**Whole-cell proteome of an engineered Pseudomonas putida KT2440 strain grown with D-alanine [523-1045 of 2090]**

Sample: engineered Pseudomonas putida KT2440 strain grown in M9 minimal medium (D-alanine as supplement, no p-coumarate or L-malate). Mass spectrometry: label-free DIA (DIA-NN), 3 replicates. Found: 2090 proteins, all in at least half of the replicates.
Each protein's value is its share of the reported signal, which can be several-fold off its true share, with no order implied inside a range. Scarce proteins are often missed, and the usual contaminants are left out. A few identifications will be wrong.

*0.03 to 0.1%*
gene_name	protein
aapP	
argJ	Arginine biosynthesis bifunctional protein ArgJ
aroB	3-dehydroquinate synthase
bamD	Outer membrane protein assembly factor BamD
bfr-I	Bacterioferritin
bioD	ATP-dependent dethiobiotin synthetase BioD
braG	
ctpA	Carboxy-terminal-processing protease
cyoA	Ubiquinol oxidase subunit 2
cysH	Adenosine 5'-phosphosulfate reductase
cysS	Cysteine--tRNA ligase
dsbA	Thiol:disulfide interchange protein
ftsY	Signal recognition particle receptor FtsY
glgB	1,4-alpha-glucan branching enzyme GlgB
glmM	Phosphoglucosamine mutase
gpsA	Glycerol-3-phosphate dehydrogenase [NAD(P)+]
gshB	Glutathione synthetase
hemE	Uroporphyrinogen decarboxylase
hinT	Aminoacyl-adenylate hydrolase/purine nucleoside phosphoramidase
hisC	Histidinol-phosphate aminotransferase
hldE	Bifunctional protein HldE
lepA	Elongation factor 4
metY	
mfd	Transcription-repair-coupling factor
mmsB	3-hydroxyisobutyrate dehydrogenase
msrA	Peptide methionine sulfoxide reductase MsrA
obg	GTPase Obg
parC	DNA topoisomerase 4 subunit A
polA	DNA polymerase I
ppc	Phosphoenolpyruvate carboxylase
PP_0018	TIGR04255 family protein
PP_0183	Glutathione S-transferase
PP_0202	CBS domain-containing protein
PP_0368	3-methylmercaptopropionyl-CoA dehydrogenase
PP_0396	UPF0229 protein PP_0396
PP_0806	Surface adhesion protein
PP_0998	DUF5064 domain-containing protein
PP_1352	Nucleotide-binding protein PP_1352
PP_1487	Tellurite resistance TerB family protein
PP_1488	Methyl-accepting chemotaxis transducer
PP_1752	Polyphosphate kinase-2-related domain-containing protein
PP_1780	Mannosyltransferase
PP_1826	Hydrolase, isochorismatase family
PP_2099	DUF469 domain-containing protein
PP_2947	Transcriptional regulator MvaT, P16 subunit
PP_3088	ImpA N-terminal domain-containing protein
PP_3094	Type VI secretion system lipoprotein TssJ
PP_3145	DUF3313 domain-containing protein
PP_3602	2,5-dioxovalerate dehydrogenase
PP_3622	Isoquinoline 1-oxidoreductase, beta subunit
PP_3638	Acyl-CoA dehydrogenase
PP_3781	Oxygen-independent Coproporphyrinogen III oxidase family protein
PP_3822	Cytochrome c family protein
PP_3823	Cytochrome c-type protein
PP_4268	Nucleoid-associated protein PP_4268
PP_4379	Beta-ketoacyl-acyl-carrier-protein synthase I
PP_4448	Helicase HerA central domain-containing protein
PP_4470	Transcriptional regulator (Arc domain-containing)
PP_5232	Transcriptional regulator SutA RNAP-binding domain-containing protein
PP_5295	YicC family protein
proI	Pyrroline-5-carboxylate reductase
pyrF	Orotidine 5'-phosphate decarboxylase
rbsB	Ribose ABC transporter, periplasmic ribose-binding subunit
rpoN	RNA polymerase sigma-54 factor
slyB	Outer membrane lipoprotein
spuI	Glutamylpolyamine synthetase
srmB	ATP-dependent DEAD-box RNA helicase require for 50S ribosomal subunit biogenesis
tas	Protein tas
thiG	Thiazole synthase
trpD	Anthranilate phosphoribosyltransferase
trx-1	
tsaE	tRNA threonylcarbamoyladenosine biosynthesis protein TsaE
uvrA	UvrABC system protein A
uvrD	DNA helicase II
yciK	Oxidoreductase
ydfG	3-hydroxy acid dehydrogenase, NADP-dependent / malonic semialdehyde reductase

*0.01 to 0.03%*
gene	protein_name
acsA2	Acetyl-coenzyme A synthetase 2
alaA	Glutamate-pyruvate aminotransferase AlaA
alaC	Aminotransferase
algB	Alginate biosynthesis transcriptional regulatory protein AlgB
algC	Phosphomannomutase/phosphoglucomutase
algQ	Transcriptional regulatory protein AlgQ
allE	S-ureidoglycine aminohydrolase
amaB	aldehyde dehydrogenase (NAD(+))
amgK	N-acetylmuramate/N-acetylglucosamine kinase
anr	
aphA	Acetylpolyamine aminohydrolase
argA	Amino-acid acetyltransferase
argF	Ornithine carbamoyltransferase
aroC	Chorismate synthase
aroH	Phospho-2-dehydro-3-deoxyheptonate aldolase
aruG	
aspA	Aspartate ammonia-lyase
aspC	
astB	N-succinylarginine dihydrolase
astD	N-succinylglutamate 5-semialdehyde dehydrogenase
astE	Succinylglutamate desuccinylase
betA	Oxygen-dependent choline dehydrogenase
betB	Betaine aldehyde dehydrogenase
betT-III	Choline/carnitine/betaine transporter BetTC
bioA	Adenosylmethionine-8-amino-7-oxononanoate aminotransferase
bkdA1	
bkdA2	
cadA-II	P-type Cu(+) transporter
cafA	
calB	Aldehyde dehydrogenase
cbcV	Choline / betaine / carnitine ABC transporter-ATP binding subunit
cc	Cytochrome c4
ccoO-II	Cytochrome c oxidase subunit, cbb3-type
cmk	Cytidylate kinase
coaBC	
cobO	Corrinoid adenosyltransferase
colR	DNA-binding response regulator
coq7	3-demethoxyubiquinol 3-hydroxylase
corC	Magnesium and cobalt efflux protein CorC
cpoB	Cell division coordinator CpoB
cspA-I	Major cold shock protein
cspD	Cold shock-like protein CspD
cstA	
cyoB	Cytochrome bo(3) ubiquinol oxidase subunit 1
cysE	serine O-acetyltransferase
cysG	Siroheme synthase
cysP	
czcR-I	Two component heavy metal response regulator
dacB	D-alanyl-D-alanine carboxypeptidase
dapF	Diaminopimelate epimerase
dcd	dCTP deaminase
ddlA	D-alanine--D-alanine ligase A
ddlB	D-alanine--D-alanine ligase B
def1	Peptide deformylase 1
dnaA	Chromosomal replication initiator protein DnaA
dnaB	Replicative DNA helicase
dnaE	
dnaX	DNA polymerase III subunit gamma/tau
dpkA	Delta(1)-pyrroline-2-carboxylate/Delta(1)-piperideine-2-carboxylate reductase
dxr	1-deoxy-D-xylulose 5-phosphate reductoisomerase
dxs	1-deoxy-D-xylulose-5-phosphate synthase
eco	Ecotin
eda	2-dehydro-3-deoxy-phosphogluconate aldolase
elbB	Glyoxalase
engB	Probable GTP-binding protein EngB
est	
estB	Carboxylesterase 2
eutB	Ethanolamine ammonia-lyase large subunit
eutC	Ethanolamine ammonia-lyase small subunit
fabF	3-oxoacyl-[acyl-carrier-protein] synthase 2
fadA	3-ketoacyl-CoA thiolase
fadD-II	Long-chain-fatty-acid--CoA ligase
fklB-I	Peptidyl-prolyl cis-trans isomerase
fkpB	Peptidyl-prolyl cis-trans isomerase
fmt	Methionyl-tRNA formyltransferase
folD2	Bifunctional protein FolD 2
folE1	GTP cyclohydrolase 1 1
fpr-II	ferredoxin--NADP(+) reductase
frmA	S-(hydroxymethyl)glutathione dehydrogenase
fruR	
gcvH1	Glycine cleavage system H protein 1
gcvP2	Glycine dehydrogenase (decarboxylating) 2
ghrB	2-ketoaldonate reductase / hydroxypyruvate/glyoxylate reductase
glgX	Glycogen debranching enzyme
glnD	Bifunctional uridylyltransferase/uridylyl-removing enzyme
gloA	Lactoylglutathione lyase
gloB	Hydroxyacylglutathione hydrolase
glpE	Thiosulfate sulfurtransferase GlpE
glpK	Glycerol kinase
gltJ	Glutamate / aspartate ABC transporter-permease subunit
gltK	Glutamate/aspartate import permease protein GltK
gltL	Glutamate / aspartate ABC transporter-ATP binding subunit
glxR	Tartronate semialdehyde reductase
gnd	
gpx	Glutathione peroxidase
had	(S)-2-haloacid dehalogenase
hemC	Porphobilinogen deaminase
hemF	Oxygen-dependent coproporphyrinogen-III oxidase
hflX	GTPase HflX
hisB	Imidazoleglycerol-phosphate dehydratase
hisF	Imidazole glycerol phosphate synthase subunit HisF
hisH	Imidazole glycerol phosphate synthase subunit HisH
hisP	Histidine lysine / arginine / ornithine ABC transporter-ATP binding subunit
hmgB	fumarylacetoacetase
hpd	4-hydroxyphenylpyruvate dioxygenase
hrpA	RNA helicase
hscA	Chaperone protein HscA homolog
hsdM	site-specific DNA-methyltransferase (adenine-specific)
hslO	33 kDa chaperonin
hslV	ATP-dependent protease subunit HslV
ibpA	Small heat shock protein IbpA
infA	Translation initiation factor IF-1
iscS-II	cysteine desulfurase
iscU	Iron-sulfur cluster assembly scaffold protein IscU
ispA	Farnesyl diphosphate synthase
ispH	4-hydroxy-3-methylbut-2-enyl diphosphate reductase
kdsA1	2-dehydro-3-deoxyphosphooctonate aldolase 1
kdsA2	2-dehydro-3-deoxyphosphooctonate aldolase 2
kdsB	3-deoxy-manno-octulosonate cytidylyltransferase
kdsC	3-deoxy-D-manno-octulosonate 8-phosphate phosphatase KdsC
kdsD	Arabinose 5-phosphate isomerase
lepB	Signal peptidase I
lipA	Lipoyl synthase
lolA	Outer-membrane lipoprotein carrier protein
lpdV	Dihydrolipoyl dehydrogenase
lptA	Lipopolysaccharide export system protein LptA
lptB	Lipopolysaccharide export system ATP-binding protein LptB
lpxA	Acyl-[acyl-carrier-protein]--UDP-N-acetylglucosamine O-acyltransferase
ltaE	L-threonine aldolase
lysA-II	Diaminopimelate decarboxylase
malQ	4-alpha-glucanotransferase
map	Methionine aminopeptidase
mccA	Biotin carboxylase
mccB	Methylcrotonyl-CoA carboxylase biotin-containing subunit beta
metQ	Methionine ABC transporter, periplasmic binding protein
metZ	O-succinylhomoserine sulfhydrylase
minE	Cell division topological specificity factor
mlaD	Phospholipid ABC transporter binding protein
mlaF	Intermembrane phospholipid transport system ATP-binding protein MlaF
mnmA	tRNA-specific 2-thiouridylase MnmA
mnmG	tRNA uridine 5-carboxymethylaminomethyl modification enzyme MnmG
moaB-I	Molybdenum cofactor biosynthesis protein B
mqo3	Probable malate:quinone oxidoreductase 3
mrcA	Penicillin-binding protein 1A
mrp	Iron-sulfur cluster carrier protein
msbA	ATP-dependent lipid A-core flippase
mucB	Sigma factor AlgU regulatory protein MucB
murC	UDP-N-acetylmuramate--L-alanine ligase
murD	UDP-N-acetylmuramoylalanine--D-glutamate ligase
mutS	DNA mismatch repair protein MutS
mvaB	hydroxymethylglutaryl-CoA lyase
nadB	L-aspartate oxidase
nadC	Probable nicotinate-nucleotide pyrophosphorylase [carboxylating]
nagZ	Beta-hexosaminidase
nfnB	6,7-dihydropteridine reductase
nfuA	Fe/S biogenesis protein NfuA
nspC	Carboxynorspermidine/carboxyspermidine decarboxylase
nudC	NAD-capped RNA hydrolase NudC
nudE	ADP-sugar pyrophosphorylase
nudF	ADP-ribose pyrophosphatase
nuoB	NADH-quinone oxidoreductase subunit B
nuoE	NADH-quinone oxidoreductase subunit E
nuoI	NADH-quinone oxidoreductase subunit I
nusB	Transcription antitermination protein NusB
omlA	
opgG	Glucans biosynthesis protein G
oxyR	Oxidative and nitrosative stress transcriptional dual regulator
paaH	
panB	3-methyl-2-oxobutanoate hydroxymethyltransferase
panC	Pantothenate synthetase
parE	DNA topoisomerase 4 subunit B
pdxH	Pyridoxine/pyridoxamine 5'-phosphate oxidase
pepP	Xaa-Pro aminopeptidase
pet	Aminopyrimidine aminohydrolase
petB	Cytochrome b
pgl	6-phosphogluconolactonase
pheA	Bifunctional chorismate mutase/prephenate dehydratase
pilH	Protein PilH
pip	Proline iminopeptidase
plpB	NLPA lipoprotein
pntB	NAD(P) transhydrogenase subunit beta
potA	Spermidine/putrescine import ATP-binding protein PotA
ppiA	Peptidyl-prolyl cis-trans isomerase
pprA	
PP_0017	Transcriptional regulator
PP_0116	Lipoprotein
PP_0122	DUF2782 domain-containing protein
PP_0299	Uncharacterized protein
PP_0335	Glutathione S-transferase family protein
PP_0357	Glycine cleavage system transcriptional repressor
PP_0370	3-methylmercaptopropionyl-CoA dehydrogenase
PP_0574	DNA-binding response regulator, LuxR family
PP_0591	Adenine deaminase
PP_0592	Oxidoreductase, short chain dehydrogenase/reductase family
PP_0640	ATPase AAA-type core domain-containing protein
PP_0693	Chromosome partitioning protein ParA
PP_0725	Conserved hypothetical TPR repeat protein
PP_0742	Renalase
PP_0759	Peptidase M48 domain-containing protein
PP_0820	GCN5-related N-acetyltransferase
PP_0852	Transcriptional regulator, Cro/CI family
PP_0855	Ancillary SecYEG translocon subunit
PP_0858	Methionine/glutamine aminotransferase
PP_0859	Omega-amidase YafV
PP_0886	DUF541 domain-containing protein
PP_0893	ThiJ/PfpI family protein
PP_0909	Imelysin-like domain-containing protein
PP_0925	Acyl-CoA dehydrogenase
PP_0949	Nucleotide-binding protein PP_0949
PP_0973	Nucleoid-associated protein PP_0973
PP_1056	Iron-chelator utilization protein
PP_1060	Glutamate synthase, large subunit
PP_1184	Dienelactone hydrolase family protein
PP_1190	DUF1456 family protein
PP_1230	DUF945 domain-containing protein
PP_1232	Putative beta-barrel assembly-enhancing protease
PP_1235	thioredoxin-dependent peroxiredoxin
PP_1246	Uncharacterized protein
PP_1289	UPF0246 protein PP_1289
PP_1291	PhoH family protein
PP_1322	Lipoprotein
PP_1347	Glutathione S-transferase family protein
PP_1358	Heme iron utilization protein
PP_1372	AAA+ ATPase domain-containing protein
PP_1389	Oxaloacetate decarboxylase
PP_1423	Uncharacterized protein
PP_1475	CAIB/BAIF family protein
PP_1476	YaeQ family protein
PP_1494	diguanylate cyclase
PP_1510	Carboxyvinyl-carboxyphosphonate phosphorylmutase
PP_1518	DUF4197 domain-containing protein
PP_1635	DNA-binding response regulator
PP_1646	Thioredoxin
PP_1658	Nucleoprotein/polynucleotide-associated enzyme
PP_1661	Dehydrogenase subunit
PP_1663	Dehydrogenase
PP_1666	DUF2066 domain-containing protein
PP_1686	Glutathione peroxidase
PP_1720	Alcohol dehydrogenase, zinc-containing
PP_1721	Phosphoserine phosphatase
PP_1756	DUF2059 domain-containing protein
PP_1816	Alcohol dehydrogenase, zinc-containing
PP_1821	Glutathione S-transferase family protein
PP_1842	Glutamine amidotransferase, class I
PP_1876	ATP/GTP-binding protein of the AAA+ family
PP_1901	UPF0434 protein PP_1901
PP_1908	Peptidase
PP_1910	Large ribosomal RNA subunit accumulation protein YceD
PP_1928	Arsenate reductase
PP_1987	Methlytransferase, UbiE/COQ5 family
PP_2006	Protein OrfX2/OrfX3/P47 domain-containing protein
PP_2052	Bifunctional enzyme: sugar-phosphatase/mannitol-1-phosphate 5-dehydrogenase
PP_2081	Putative phosphoenolpyruvate synthase regulatory protein
PP_2084	Putative 4-hydroxy-4-methyl-2-oxoglutarate aldolase
PP_2121	Lipoprotein
PP_2130	Soluble lytic transglycosylase
PP_2144	Transcriptional regulator, TetR family
PP_2182	ProQ/FinO domain-containing protein
PP_2189	DUF883 domain-containing protein
PP_2213	Acyl-CoA synthetase
PP_2215	Acetyl-CoA acetyltransferase
PP_2233	Hydrolase, isochorismatase family
PP_2238	Metallopeptidase
PP_2307	CHAD domain-containing protein
PP_2310	Methyl-accepting chemotaxis transducer
PP_2323	N-acetyltransferase domain-containing protein
PP_2331	Inactive transglutaminase fused to 7 transmembrane helices
PP_2355	Response regulator receiver protein
PP_2361	Chaperone protein
PP_2370	DUF934 domain-containing protein
PP_2380	Transporter
PP_2442	UPF0502 protein PP_2442
PP_2536	Glutathione S-transferase family protein
PP_2827	Alcohol dehydrogenase, zinc-containing
PP_2867	Pyridine nucleotide-disulphide oxidoreductase family protein
PP_2932	Amidase family protein
PP_3090	OmpA domain protein
PP_3092	Type IV / VI secretion system DotU domain-containing protein
PP_3093	Type VI secretion system baseplate subunit TssK
PP_3100	Type VI secretion protein
PP_3107	DUF1795 domain-containing protein
PP_3126	Polysaccharide exported protein
PP_3127	Exopolysaccharide transport protein
PP_3128	non-specific protein-tyrosine kinase
PP_3157	Histidinol-phosphatase
PP_3186	Aminopyrimidine aminohydrolase
PP_3232	Acetyltransferase, GNAT family
PP_3248	Dyp-type peroxidase family protein
PP_3290	Universal stress protein family
PP_3361	Aminotransferase
PP_3431	ThiJ/PfpI family protein
PP_3443	Glyceraldehyde-3-phosphate dehydrogenase
PP_3496	Endoribonuclease L-PSP
PP_3504	DUF1652 domain-containing protein
PP_3522	RidA family protein
PP_3547	2,3-dihydroxy-2,3-dihydro-p-cumate dehydrogenase
PP_3644	Monooxygenase subunit
PP_3707	DUF6602 domain-containing protein
PP_3720	NAD(P)H quinone oxidoreductase
PP_3742	Glutathione S-transferase family protein
PP_3761	histidine kinase
PP_3768	Shikimate 5-dehydrogenase
PP_3787	Beta-ketoacyl-[acyl-carrier-protein] synthase III N-terminal domain-containing protein
PP_3904	Uncharacterized protein
PP_3909	Uncharacterized protein
PP_3924	SCP2 domain-containing protein
PP_3988	ATP-binding protein
PP_4030	Enoyl-CoA hydratase/isomerase family protein
PP_4198	OmpA family protein
PP_4259	Iron-sulfur cluster-binding protein
PP_4260	FixH family protein
PP_4283	Transcriptional regulator, GntR family
PP_4399	Glutamine synthetase
PP_4421	Aminotransferase
PP_4428	Amino acid ABC transporter, periplasmic amino acid-binding protein
PP_4517	YecA family protein
PP_4552	MaoC-like domain-containing protein
PP_4570	Aspartyl/asparaginy/proline hydroxylase domain-containing protein
PP_4583	Peptidase
PP_4588	Oxidoreductase (Nitroreductase family)
PP_4593	DUF465 domain-containing protein
PP_4633	SMc04008-like domain-containing protein
PP_4642	Cyclic diguanosine monophosphate-binding protein
PP_4682	Uncharacterized protein
PP_4696	Alginate biosynthesis transcriptional regulatory protein AlgB
PP_4704	DUF748 domain-containing protein
PP_4760	Alcohol dehydrogenase, zinc-containing
PP_4776	AsnC family transcriptional regulator
PP_4780	Acyl-CoA dehydrogenase
PP_4785	Sel1 repeat family protein
PP_4802	UPF0250 protein PP_4802
PP_4817	MaoC domain protein
PP_4881	Iron ABC transporter, periplasmic iron-binding protein
PP_4911	ABC-type transport auxiliary lipoprotein component domain-containing protein
PP_4931	FAD dependent oxidoreductase domain-containing protein
PP_4937	Toluene tolerance protein
PP_4949	Peptidase, TldD/PmbA family
PP_4950	Metalloprotease TldD/E C-terminal domain-containing protein
PP_4969	DUF1090 domain-containing protein
PP_4975	Long-chain acyl-CoA thioester hydrolase family protein
PP_5039	DUF924 domain-containing protein
PP_5055	Sulfurtransferase
PP_5112	Processin peptidase
PP_5154	D-2-hydroxyglutarate dehydrogenase
PP_5157	Solute-binding protein family 3/N-terminal domain-containing protein
PP_5201	UPF0149 protein PP_5201
PP_5252	Amidohydrolase 3 domain-containing protein
PP_5273	Oxidoreductase
PP_5279	(S)-ureidoglycine aminohydrolase cupin domain-containing protein
PP_5292	Catabolite repression control protein
PP_5304	Lipoprotein
PP_5319	Lipoprotein
PP_5332	Putative glucose-6-phosphate 1-epimerase
prfC	Peptide chain release factor 3
prmB	Ribosomal protein uL3 glutamine methyltransferase
prpD	2-methylcitrate dehydratase
prpE	Propionyl-CoA synthetase
prpF	Aconitate isomerase
pta	Phosphate acetyltransferase
ptsN	Phosphotransferase system enzyme IIA, regulation of potassium transport
purK	N5-carboxyaminoimidazole ribonucleotide synthase
purU-II	Formyltetrahydrofolate deformylase
puuB	Gamma-glutamylputrescine oxidase
pyrD	Dihydroorotate dehydrogenase (quinone)
pyrE	Orotate phosphoribosyltransferase
pyrH	Uridylate kinase
pyrR	Pyrimidine operon regulatory protein/uracil phosphoribosyltransferase
queA	S-adenosylmethionine:tRNA ribosyltransferase-isomerase
quiC1	3-dehydroshikimate dehydratase
quiP	Acyl-homoserine lactone acylase QuiP
regA	Photosynthetic apparatus regulatory protein RegA
rhdA	Sulfurtransferase
ribA	GTP cyclohydrolase-2
ribD	Riboflavin biosynthesis protein RibD
ridA	Aminoacrylate/iminopropionate hydrolase/deaminase
rimO	Ribosomal protein uS12 methylthiotransferase RimO
rimP	Ribosome maturation factor RimP
rlmI	Ribosomal RNA large subunit methyltransferase I
rlmL	Ribosomal RNA large subunit methyltransferase K/L
rlmN	Dual-specificity RNA methyltransferase RlmN
rmd	Oxidoreductase Rmd
rmlA	
rmlD	
rnk	Regulator of nucleotide diphosphokinase
rpe	Ribulose-phosphate 3-epimerase
rph	Ribonuclease PH
rpiA	Ribose-5-phosphate isomerase A
rpmE	Large ribosomal subunit protein bL31
rpmH	Large ribosomal subunit protein bL34
rsfS	Ribosomal silencing factor RsfS
rsmH	Ribosomal RNA small subunit methyltransferase H
rsmI	Ribosomal RNA small subunit methyltransferase I
sbp-I	Sulfate ABC transporter
sdhC	Succinate dehydrogenase cytochrome b556 subunit
sdhD	Succinate dehydrogenase hydrophobic membrane anchor subunit
secY	Protein translocase subunit SecY
selA	L-seryl-tRNA(Sec) selenium transferase
selD	Selenide, water dikinase
sohB	Inner membrane peptidase
speA	Biosynthetic arginine decarboxylase
speC	ornithine decarboxylase
spoT	guanosine-3',5'-bis(diphosphate) 3'-diphosphatase
ssb	Single-stranded DNA-binding protein
stcD	N-methylproline demethylase
surE	5'-nucleotidase SurE
tdcG-II	L-serine dehydratase
tesB	Acyl-CoA thioesterase 2
thiD	hydroxymethylpyrimidine kinase
thyA	Thymidylate synthase
tldD	Protease involved in Microcin B17 maturation and in sensitivity to the DNA gyrase inhibitor LetD
tpiA	Triosephosphate isomerase
tpm	Thiopurine S-methyltransferase
treSB	Maltokinase
trmA	tRNA/tmRNA (uracil-C(5))-methyltransferase
trpG	
ttgA	Probable efflux pump periplasmic linker TtgA
ttgC	Probable efflux pump outer membrane protein TtgC
ubiF	
ubiG	Ubiquinone biosynthesis O-methyltransferase
ubiK	Ubiquinone biosynthesis accessory factor UbiK
ugpQ	Glycerophosphoryl diester phosphodiesterase
upp	Uracil phosphoribosyltransferase
uup	ATP-binding protein Uup
vdh	Vanillin dehydrogenase
xanA	
xdhB	Xanthine dehydrogenase subunit XdhB
xenB	Xenobiotic reductase B
xpt	Xanthine phosphoribosyltransferase
xthA	Exodeoxyribonuclease III / apurinic/apyrimidinic endodeoxyribonuclease VI
yajC	Sec translocon accessory complex subunit YajC
ybeZ	PhoH-like protein
ybgI	GTP cyclohydrolase 1 type 2 homolog
ycaO	Cofactor of beta-methylthiolation of ribosomal protein S12
ycgB	Type IV piliation protein
ycgM	Isomerase/hydrolase
yciO	Maturation enzyme
ydiJ	D-2-hydroxyglutarate dehydrogenase
yegQ	Peptidase
yejA	Microcin C transporter-periplasmic binding protein
yfgD	Arsenate reductase
yghU	GSH-dependent disulfide bond oxidoreductase
ygiF	Thiamine triphosphatase
yiaD	OmpA/MotB domain-containing protein
yidC	Membrane protein insertase YidC
ypfJ	Zinc metalloprotease
zinU	P-loop guanosine triphosphatase-dependent zinc chaperone
zwf	Glucose-6-phosphate 1-dehydrogenase